Title: Candida albicans BIO4 (Dethiobiotin synthase)

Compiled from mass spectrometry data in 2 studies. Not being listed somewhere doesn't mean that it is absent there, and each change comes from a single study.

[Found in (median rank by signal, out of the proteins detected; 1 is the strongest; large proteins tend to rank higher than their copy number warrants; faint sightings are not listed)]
• cultured cells — no. 1300 of 3300 (1 study)
• bone marrow-derived macrophages (Mus musculus with Candida albicans) — no. 5500 of 9300 (1 study)

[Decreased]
• Lee medium vs YNB minimal medium, in Candida albicans SC5314 cells: 8.8× (n=4)
• Spider medium vs YNB minimal medium, in Candida albicans SC5314 cells: 16× (n=4)